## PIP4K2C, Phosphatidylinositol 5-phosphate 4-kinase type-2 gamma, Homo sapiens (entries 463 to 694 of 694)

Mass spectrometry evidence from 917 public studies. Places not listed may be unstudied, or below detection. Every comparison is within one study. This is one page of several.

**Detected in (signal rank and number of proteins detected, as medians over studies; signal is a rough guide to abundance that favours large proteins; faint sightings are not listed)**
  high-grade glioma: no. 2800 of 4600 (1 study)
  HEK293A cells: no. 2700 of 4400 (1 study)
  HCT-15 cells: no. 3200 of 5900 (2 studies, 2600 to 3800)
  MKL-1 cells (Homo sapiens with Merkel cell polyomavirus): no. 2600 of 3900 (1 study)
  lung tumor: no. 2900 of 4700 (5 studies, 1600 to 3100)
  AMO-1 cells: no. 3000 of 5300 (1 study)
  MOLT-4 cells: no. 3300 of 6100 (1 study)
  craniopharyngioma: no. 3100 of 5300 (1 study)
  ovarian carcinoma: no. 2800 of 4400 (1 study)
  iPSC-derived neuronal cells: no. 3700 of 7600 (1 study)
  cultured adipocytes: no. 3300 of 6000 (1 study)
  iPSC-derived cortical neurons: no. 3100 of 5500 (2 studies, 2500 to 3800)
  H4 cells: no. 3100 of 5100 (1 study)
  AC16 cells (Homo sapiens with Severe acute respiratory syndrome coronavirus 2): no. 2800 of 4400 (1 study)
  MIA PaCa-2 cells: no. 3300 of 6100 (8 studies, middle half 2600 to 4000)
  Huh7 xenograft tumor (Homo sapiens with Mus musculus): no. 2900 of 4400 (1 study)
  SiHa cells (Homo sapiens with Human papillomavirus type 16): no. 2700 of 3900 (1 study)
  subcutaneous adipose tissue: no. 2700 of 3900 (1 study)
  stem cell-derived cardiomyocyte aggregates: no. 2700 of 4000 (1 study)
  Flp-In T-REx 293 cells: no. 4000 of 8300 (1 study)
  lentoid bodies: no. 4100 of 8700 (1 study)
  BE(2)-C cells: no. 3800 of 7400 (1 study)
  astrocytes (Homo sapiens with Severe acute respiratory syndrome coronavirus 2): no. 3300 of 5600 (1 study)
  thoracic aorta: no. 3600 of 6800 (1 study)
  A2780 cells: no. 3800 of 7300 (3 studies, 620 to 4600)
  myotubes: no. 3100 of 4800 (1 study)
  B cells: no. 3100 of 4900 (2 studies, 1900 to 4300)
  Jurkat cells: no. 3700 of 6800 (11 studies, middle half 2900 to 3900)
  HEK293 Flp-In cells: no. 4100 of 8400 (1 study)
  ML-2 cells: no. 3400 of 5800 (1 study)
  CD4+ T cells: no. 3300 of 5300 (2 studies, 1800 to 4700)
  HepAD38 cells: no. 3000 of 4400 (1 study)
  cortical organoids: no. 3100 of 4900 (3 studies, 2800 to 3300)
  HFF-1 cells (Homo sapiens with Human betaherpesvirus 5): no. 3200 of 5100 (1 study)
  left ventricle: no. 3500 of 6100 (2 studies, 3000 to 4000)
  bronchoalveolar lavage fluid: no. 3100 of 4600 (1 study)
  Kasumi-1 cells: no. 3000 of 4500 (1 study)
  primary hepatocytes: no. 3300 of 5400 (2 studies, 3200 to 3500)
  HUVEC: no. 4000 of 7500 (4 studies, 2900 to 4400)
  tumor pericytes: no. 3400 of 5600 (1 study)
  urothelial cells (Homo sapiens with BK polyomavirus): no. 4000 of 7500 (1 study)
  urothelial cells: no. 4000 of 7500 (1 study)
  U1 cells (Homo sapiens with Human immunodeficiency virus 1): no. 3700 of 6400 (1 study)
  astrocytes (Homo sapiens with Human immunodeficiency virus 1 with Severe acute respiratory syndrome coronavirus 2): no. 3500 of 5600 (1 study)
  right atrium: no. 3400 of 5200 (2 studies, 3200 to 3600)
  IMR-90 cells: no. 4000 of 7500 (1 study)
  SK-N-BE(2)-C cells: no. 3200 of 4700 (1 study)
  leukemic stem/progenitor cells: no. 4100 of 7800 (1 study)
  brain microvascular endothelial cells: no. 3600 of 5900 (2 studies, 2700 to 4500)
  neural progenitor cells: no. 4000 of 7300 (3 studies, 2600 to 4100)
  cholangiocytes: no. 4000 of 7500 (1 study)
  HEL92.1.7 cells: no. 3600 of 5800 (1 study)
  Huh7 cells (Homo sapiens with MERS coronavirus): no. 3900 of 6900 (1 study)
  CD4+ CAR-T cells: no. 3400 of 5100 (1 study)
  NCI-H929 cells: no. 4400 of 8500 (1 study)
  MEL202 R625G-DEG cells: no. 4200 of 7900 (1 study)
  VL-17A cells: no. 3700 of 6100 (1 study)
  bone marrow mesenchymal stromal cells: no. 3600 of 5800 (1 study)
  SD-1 cells: no. 3600 of 5700 (1 study)
  left atrium: no. 3500 of 5300 (1 study)
  AML cells: no. 3700 of 5800 (2 studies, 3300 to 4100)
  DKFZ-BT66 cells: no. 3600 of 5700 (1 study)
  MV4-11 cells: no. 4200 of 7400 (3 studies, 4000 to 4800)
  SK-N-BE(2) cells (Homo sapiens with Human alphaherpesvirus 3): no. 3600 of 5600 (1 study)
  HFFF-TERT fibroblasts (Homo sapiens with human cytomegalovirus): no. 4200 of 7300 (1 study)
  MOLM-13 cells: no. 4000 of 6600 (2 studies, 2400 to 5500)
  MRC-5 cells (Homo sapiens with Simian adenovirus Y25 with Severe acute respiratory syndrome coronavirus 2): no. 3800 of 5900 (1 study)
  iPSC-derived dopaminergic neurons: no. 4600 of 8800 (1 study)
  kidney tubules: no. 3500 of 5000 (1 study)
  HFFF-TERT fibroblasts: no. 4100 of 6900 (2 studies, 3800 to 4300)
  MRC-5 cells: no. 3800 of 5900 (1 study)
  SET-2 cells: no. 3800 of 5900 (1 study)
  mobilized peripheral blood CD34+ cells: no. 4500 of 8300 (1 study)
  RC-K8 cells: no. 4400 of 7800 (1 study)
  hepatocytes: no. 3600 of 5200 (1 study)
  VCaP cells: no. 4200 of 7100 (1 study)
  SK-N-BE(2) cells: no. 4200 of 6800 (2 studies, 4100 to 4300)
  HFFF-TERT fibroblasts (Homo sapiens with Vaccinia virus): no. 4300 of 6900 (2 studies, 4000 to 4600)
  TEX cells: no. 4200 of 6800 (1 study)
  CD34+ hematopoietic stem/progenitor cells: no. 4300 of 7000 (1 study)
  THP-1 macrophages (Homo sapiens with Vaccinia virus): no. 4400 of 7200 (1 study)
  MFM223 and MDA-MB-231 cells: no. 4300 of 6900 (1 study)
  PLB-985 cells: no. 4000 of 5900 (1 study)
  MD55A3 cells: no. 4600 of 7700 (1 study)
  CD8+ CAR-T cells: no. 4300 of 6400 (1 study)
  tumor: no. 4300 of 6200 (1 study)
  renal proximal tubular epithelial cells (Homo sapiens with BK polyomavirus): no. 4700 of 7500 (1 study)
  renal proximal tubular epithelial cells: no. 4800 of 7500 (1 study)
  iPSC-derived endothelial cells: no. 4600 of 6700 (1 study)
  HFFF2 cells: no. 4600 of 6700 (1 study)
  JJN-3 cells: no. 5200 of 8400 (1 study)
  T-ALL cells: no. 4900 of 7500 (1 study)

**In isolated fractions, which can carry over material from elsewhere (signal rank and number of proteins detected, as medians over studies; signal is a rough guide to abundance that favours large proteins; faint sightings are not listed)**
  RT4 cells, amyloid fraction: no. 200 of 1300 (1 study)
  angular gyrus, Sarkosyl-soluble fraction: no. 490 of 4000 (1 study)
  brain white matter, myelin: no. 530 of 4600 (1 study)
  cerebral cortex, synaptoneurosomes: no. 700 of 5400 (1 study)
  angular gyrus, sarkosyl-insoluble fraction: no. 850 of 7500 (1 study)
  cerebral cortex, insoluble fraction: no. 360 of 1200 (1 study)
  HT-1197 cells, amyloid fraction: no. 440 of 1500 (1 study)
  metastatic melanoma tissue, extracellular vesicles: no. 970 of 6000 (1 study)
  seminal plasma, extracellular vesicles: no. 630 of 2200 (1 study)
  HEK293T cells, extracellular vesicles: no. 920 of 4200 (1 study)
  retinal pigment epithelium, mitochondria-enriched fraction: no. 990 of 4100 (1 study)
  16HBE14o- cells, microvesicles: no. 1100 of 3800 (1 study)
  nasal epithelial cells, mucus: no. 1100 of 4000 (1 study)
  U2OS cells, mitochondrial membranes: no. 1100 of 3600 (1 study)
  bronchial epithelial cells, mucus: no. 1100 of 4000 (1 study)
  Huh7 cells, cytoplasm: no. 1400 of 5700 (1 study)
  LAPC-4 cells, extracellular vesicles: no. 1400 of 5600 (1 study)
  spinal cord, synaptoneurosomes: no. 1500 of 5500 (1 study)
  engineered vascular tissue, ECM-enriched extract (guanidine): no. 2000 of 7800 (1 study)

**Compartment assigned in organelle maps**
  cytosol: SGBS adipocytes, SGBS preadipocytes, iNeurons
  cytoplasm: liver
  actin cytoskeleton: HEK293 cells

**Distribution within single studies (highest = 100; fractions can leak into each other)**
  HCC1143 cells 100, T47D cells 87, HCC38 cells 86, BT-20 cells 73, down to CAL-51 cells 40
  SUM185PE cells 100, HCC1937 cells 77, MDA-MB-453 cells 62, MDA-MB-468 cells 60, down to MDA-MB-231 cells 36
  RKO cells 100, HT-29 cells 65, induced pluripotent stem cells 47
  SK-MEL-1 cells 100, G-361 cells 13, SH-4 cells 11, SK-MEL-3 cells 10, down to RPMI-7951 cells 4
  TALL-104 cells 100, CCRF-HSB-2 cells 75, TANOUE cells 71, CCRF-CEM cells 67, down to COG-LL-394h cells 10
  TT cells 100, COR-L24 cells 64, SU.86.86 cells 56, KYSE-270 cells 49
  fractions of trophectoderm stem cells: extracellular vesicles 100, whole 26
  CAL-33 cells 100, SK-N-AS cells 93, HEK293T cells 58, Jurkat cells 22
  PLC/PRF/5 cells 100, HuH-6 cells 76, Huh7 cells 72, HuH-1 cells 62, down to SNU-387 cells 22
  LPS141 cells 100, MCF7 cells 12, A431 cells 7, NCI-H2030 cells 6, down to Jurkat cells 3
  HPAC cells 100, Panc 10.05 cells 67, PANC-1 cells 56, SW1990 cells 53, down to MIA PaCa-2 cells 14
  PLC/PRF/5 cells 100, Huh-6 cells 76, Huh7 cells 72, HuH-1 cells 62, down to SNU-387 cells 22
  SH-SY5Y cells 100, NLF cells 68, NBL-S cells 45
  K562 cells 100, MOLM-16 cells 45, NOMO-1 cells 44
  fractions of MDA-MB-231 cells: motile vesicles 100, blebbisomes 77, small extracellular vesicles 47, large extracellular vesicles 31

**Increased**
  human 22Rv1 prostate cancer cells; PeS-9 (4 µM, 48 h) vs DMSO vehicle: 1.9x (n=3)
  human 22Rv1 prostate cancer cells vs human RWPE-1 benign prostate epithelial cells; 22Rv1 prostate cancer cells vs benign RWPE-1 cells, both in MEM: 2x (n=3)
  adrenal gland tissue from children; adrenocortical tumour vs normal adrenal tissue: 1.5x (n=32)
  surgically resected breast tissue from patients with triple-negative breast cancer; triple-negative breast tumor vs matched adjacent non-tumor tissue: 1.7x (n=9)
  human Calu-3 cells; SARS-CoV-2 infection (24 h) vs mock: 1.5x (n=3)
  embryoid bodies differentiated from human HS980 embryonic stem cells vs human HS980 embryonic stem cells; embryoid body differentiation vs undifferentiated stem cells: 1.6x (n=3)
  human GSC456 glioblastoma stem cells; YRDC knockdown vs control knockdown, both in high threonine medium: 1.4x (n=4)
  human HCT116 colorectal cancer cells; CSC-enriched spheroids in serum-free 3D culture vs adherent parental cells in serum-containing medium: 2.7x (n=3)
  human HEK293T cells; MLN4924 vs DMSO in complete medium: 1.9x (n=4)
  human HEK293T cells; MG132 vs DMSO in cysteine-free medium: 2.3x (n=4)
  human HEK293T cells; MLN4924 vs DMSO in cysteine-free medium: 1.7x (n=4)
  human induced pluripotent stem cells undergoing hepatogenic differentiation; day 20 of HC3X differentiation vs day 0 undifferentiated: 1.8x (n=4)
  hepatic progenitor cells (day 9 of differentiation) derived from human embryonic stem cells; HNF4A DNA-binding domain deletion vs wild type, at day 9: 1.7x (n=4)
  human HFF-1 foreskin fibroblasts; HCMV infection (72 h) vs mock, in ZAP knockout cells: 1.5x (n=4)
  human HT29 colorectal cancer cells; PHD2 and GSTP1 double knockout vs control: 1.5x (n=3)
  human hTERT RPE-1 retinal pigment epithelial cells; ionizing radiation-induced senescence vs proliferating cells: 2.8x (n=4)
  NP-40-insoluble fraction of human IMR90 lung fibroblasts; replicative senescent vs proliferative, both ATP-supplemented: 1.6x (n=4)
  proliferative early-passage human IMR90 lung fibroblasts; serum starvation (0.01% FBS, 1 day) vs complete medium: 1.6x (n=3)
  H9 human embryonic stem cells differentiating into induced neurons by NGN2 induction; day 10 vs day 0 of neuronal differentiation: 1.4x (n=2)
  H9 human embryonic stem cells differentiating into induced neurons by NGN2 induction; day 12 vs day 0 of neuronal differentiation: 1.4x (n=2)
  human induced pluripotent stem cells 201B7 vs human dermal fibroblasts HDF1388 in culture; iPSC 201B7 vs parental dermal fibroblasts: 1.6x (n=3)
  human induced pluripotent stem cells differentiated into keratinocytes in culture; day 17 of differentiation vs day 0: 2.3x (n=5)
  macrophages differentiated from human induced pluripotent stem cells; IFNγ plus LPS (48 h) vs untreated: 1.6x (n=3)
  human NGN3-inducible iPSC-derived neurons (NGN3m line) differentiated in culture; day 1 vs day 0 of doxycycline-induced NGN3 differentiation: 1.7x (n=3)
  human Ff-I01 iPSCs differentiated into hepatocyte-like cells in 2D culture; day 4 of differentiation vs day 0 iPSCs: 1.7x (n=2)
  human Ff-I01 iPSCs differentiated into hepatocyte-like cells in 2D culture; day 7 of differentiation vs day 0 iPSCs: 1.6x (n=3)
  human Ff-I01 iPSCs differentiated into hepatocyte-like cells in 2D culture; day 9 of differentiation vs day 0 iPSCs: 1.8x (n=3)
  human Ff-I01 iPSCs differentiated into hepatocyte-like cells in 2D culture; day 11 of differentiation vs day 0 iPSCs: 1.5x (n=3); this study has 2 more such comparisons
  lysosomes isolated by Lyso-IP from human K562 CRISPRi cells (total lysosomal extract); ATP6V1E1 knockdown vs non-targeting control: 1.4x (n=3)
  liver tissue from patients with hepatocellular carcinoma; hepatocellular carcinoma tumor vs adjacent non-tumor tissue: 1.9x (n=124)
  human LUHMES cells differentiated towards neurons in culture; day 15 of differentiation vs day 0, wild type: 1.6x (n=3)
  human MCF7 breast cancer cells; STARD7 shRNA knockdown vs control shRNA: 1.5x (n=3)
  human MCF7 breast cancer cells; long-term estrogen-deprived (LTED) vs parental, both serum-starved and unstimulated: 1.9x (n=3)
  human MCF7 breast cancer cells; long-term estrogen-deprived (LTED) cells in their own estrogen-free medium vs parental cells in normal medium: 1.9x (n=3)
  human MCF7 breast cancer cells; long-term estrogen deprivation vs parental regular medium: 1.7x (n=3)
  human MDA-MB-231 breast cancer cells; palbociclib (7 days) vs DMSO, in serum-containing medium: 1.6x (n=2)
  human MDA-MB-231 breast cancer cells; palbociclib (7 days) vs DMSO, serum-free medium for the last 24 h: 1.5x (n=3)
  hSYN1::dTomato-positive cells FACS-sorted from telencephalic organoids grown from human H9 dual reporter stem cells; day 120 vs day 40 in hSYN1::dTomato+ neurons: 1.6x (n=3)
  human PANC-1 pancreatic cancer cells; RMC-7977 (168 h) vs DMSO: 1.5x (n=3)
  human PaTu-8988T pancreatic cancer cells; 5 uM brequinar (24 h) vs DMSO: 1.4x (n=3)
  human PC-3 prostate cancer cells; long-term zinc treatment vs untreated: 1.7x (n=3)
  human RC-K8 lymphoma cell clones; ZNF217 knockout vs wild type: 1.6x (n=4)
  human ReNcell neural stem cells differentiated into neurons; day 8 vs day 0 of neuronal induction, 2D culture: 1.3x (n=2)
  human ReNcell neural stem cells differentiated into neurons; day 18 vs day 0 of neuronal induction, 2D culture: 1.4x (n=2)
  human ReNcell neural stem cells differentiated into neurons; day 18 vs day 0 of neuronal induction, 3D culture: 1.5x (n=2)
  human RPE1 cells arrested in G1 with palbociclib; palbociclib 6 days vs 2 days: 1.3x (n=3)
  human RPE1 cells arrested in G1 with palbociclib; palbociclib alone (enlarged) vs palbociclib plus Torin1 for 6 days: 1.4x (n=3)
  human RPE1 cells arrested in G1 with palbociclib; enlarged cells vs contact-inhibited cells, both in palbociclib for 6 days: 1.3x (n=3)
  human RPTEC/TERT1 renal proximal tubular epithelial cells; FLCN knockout vs FLCN wild-type: 1.7x (n=3)
  FFPE salivary gland tissue from patients; salivary duct carcinoma vs non-tumoral tissue: 3.3x (n=3)
  human SH-SY5Y neuroblastoma cells; differentiated vs undifferentiated, wild type: 1.8x (n=3)
  human SH-SY5Y neuroblastoma cells; FT671 vs DMSO, undifferentiated: 1.7x (n=3)
  human SH-SY5Y neuroblastoma cells; differentiation for 10 days vs undifferentiated, wild type: 1.7x (n=3)
  human SW620 colorectal adenocarcinoma cells; Pladienolide B (1.5 nM, 48 h) vs untreated: 1.4x (n=3)
  human naive pluripotent stem cells differentiated in 2D culture toward trophectoderm; 2% DMSO vs N2B27 medium without DMSO: 2.1x
  human U251 glioblastoma cells under continuous temozolomide treatment; temozolomide for 6 days vs untreated: 1.7x (n=5)
  human U937 promonocytic cells; DON plus prostratin vs untreated: 1.4x (n=3)
  human VCaP prostate cancer cells after 2 days in hormone-deprived medium; 1 nM R1881 for 28 h vs DMSO: 1.7x (n=3)
  human WPMY-1 prostate stromal cells; miR-141 overexpression vs scrambled control: quantified only in miR-141 overexpression (n=3)

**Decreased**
  primary B cells isolated from human peripheral blood and cultured; EBV infection (7 days) vs uninfected: 1.3x (n=3)
  brain tissue from human donors; c9+FTLD-TDP vs healthy control: 2.4x (n=10)
  brain microvessels isolated from post-mortem human cortex; development group (neonates and infants) vs children and adults: 3.3x (n=10)
  human cerebral organoids derived from stem cells; day 25 vs day 0 of differentiation: 1.5x (n=4)
  human cerebral organoids derived from stem cells; day 43 vs day 0 of differentiation: 1.8x (n=4)
  human cerebral organoids derived from stem cells; day 70 vs day 0 of differentiation: 1.4x (n=4)
  frontal cortex tissue homogenates from human donors; Alzheimer's disease (Braak 4-6) vs non-demented controls (Braak 0-3): 1.6x (n=30)
  frontal cortex tissue homogenates from human donors; cerebral amyloid angiopathy vs non-demented controls (Braak 0-3): 1.8x (n=5)
  human HMC3 microglial cells; Torin2 (24 h) vs DMSO: 1.7x (n=3)
  infrarenal abdominal aorta tissue from human adults; aneurysm tissue without thrombus vs control aorta: 5.2x (n=5)
  human KOLF2.1J iPSCs differentiated into neurons in culture; day 14 of neuronal differentiation vs undifferentiated iPSCs: 1.6x (n=5)
  human KOLF2.1J iPSCs differentiated into neurons in culture; day 21 of neuronal differentiation vs undifferentiated iPSCs: 2x (n=5)
  human KOLF2.1J iPSCs differentiated into neurons in culture; day 28 of neuronal differentiation vs undifferentiated iPSCs: 2.2x (n=5)
  human K029A melanoma cells; chronic BRAF-inhibitor resistant vs parental, both DMSO-treated: 1.6x (n=3)
  human MDA-MB-231 breast cancer cells; Melbourne Medium vs conventional DMEM, both in 2D culture: 1.6x (n=4)
  human MM.1S multiple myeloma cells; YKL-06-102 (24 h) vs DMSO: 1.4x (n=2)
  primary human myotubes differentiated in culture from skeletal muscle myoblasts in serum-free medium; day 10 vs day 1 of differentiation, without IGF1: 1.6x (n=4)
  human umbilical vein endothelial cells (HUVEC) cultured under flow or static conditions; laminar shear stress vs static: 1.5x (n=4)

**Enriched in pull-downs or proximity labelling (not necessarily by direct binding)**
  anti-His pull-downs from human A549 lung carcinoma cells transfected with GFP-His-tagged constructs; NCAP-GFP-His pull-down vs GFP-His alone, both untreated: quantified only in NCAP, untreated (n=3)
  streptavidin pull-downs of biotinylated proteins from human HEK293 Flp-In T-REx cells carrying BirA*-FLAG-HDLBP; BirA*-FLAG-HDLBP induced (doxycycline) vs uninduced, both with biotin: quantified only in HDLBP BioID (n=2)
  streptavidin pull-downs of biotinylated proteins from human HEK293 cells expressing BioID2 fusions; nsp1-BioID2 pull-down vs BioID2-HA control pull-down: quantified only in nsp1-BioID2 (n=2)
  anti-FLAG pull-downs from human HEK293 cells; 3xFLAG-UBE2H WT pull-down vs mock: quantified only in UBE2H WT (n=3)
  endogenous immunoprecipitations from human HEK293T cells; ASH2L IP vs IgG control IP: quantified only in ASH2L IP (n=3)
  XO44 probe pull-downs from human MV4-11 cells; 1 µM XO44 probe vs no probe (DMSO only): quantified only in Probe only (n=2)
  streptavidin pull-downs from human U2OS Flp-In T-REx cells expressing TurboID fusions, induced with tetracycline for 24 h; TurboID-TAp53β pull-down vs TurboID alone: quantified only in TAp53β (n=3)

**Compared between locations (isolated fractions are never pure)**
  Homo sapiens; embryonal carcinoma cells vs foreskin fibroblasts: quantified only in EC cells (n=3)
  extracellular vesicles isolated by density gradient from postmortem brain tissue of individuals with Alzheimer's disease; density fraction 4 (endo-lysosomal-enriched EVs) vs fraction 1 (plasma membrane-enriched EVs): 2.9x higher (n=8)
  extracellular vesicles isolated by density gradient from postmortem brain tissue of individuals with Alzheimer's disease; density fraction 8 vs fraction 1: 3.7x higher (n=5)
  Homo sapiens CD4+ T cells; nucleus vs cytosol, resting cells: 2.7x lower (n=3)
  Homo sapiens CD4+ T cells; membrane/organelle fraction vs cytosol, resting cells: 2.2x lower (n=3)
  cortical brain tissue of healthy adult humans; isolated cerebral vessels vs bulk cortical tissue: 2x lower (n=4)
  Homo sapiens; foreskin fibroblasts vs HS980 embryonic stem cells: 1.3x higher (n=3)
  FFPE IDH-wild-type glioblastoma tissue sections; yellow vs red HAVOC partition: quantified only in yellow partition (n=3)
  Homo sapiens HEK293F cells; nuclear fraction vs cytoplasmic fraction: 3.8x lower (n=4)
  human HEK293T cells expressing cleavable epitope-tagged SEC61b; microsomes vs cell lysate: 1.5x lower (n=3)
  Homo sapiens; HT-29 cells vs iPSCs: 1.4x higher (n=3)
  Homo sapiens iPSC-derived cortical neurons; neurites vs somata, wild-type ZNF804A: 2.3x higher (n=5)
  extracellular vesicles from human MDA-MB-231 breast cancer cells; MoVes vs small EVs: 2.1x higher (n=3)
  human neural stem cells; nucleus vs whole cell input: 1.9x lower (n=4)
  human neural stem cells; nucleus vs cytosol: 2x lower (n=4)
  Homo sapiens; hSYN1::dTomato+ neurons vs SOX2::EGFP+ progenitors at day 90: 1.6x higher (n=3)
  Homo sapiens; hSYN1::dTomato+ neurons vs SOX2::EGFP+ progenitors at day 120: 1.6x higher (n=3)
  Homo sapiens; RKO cells vs iPSCs: 2.1x higher (n=3)
  Homo sapiens trophectoderm stem cells; extracellular vesicles vs whole cell lysate: 4x higher (n=6)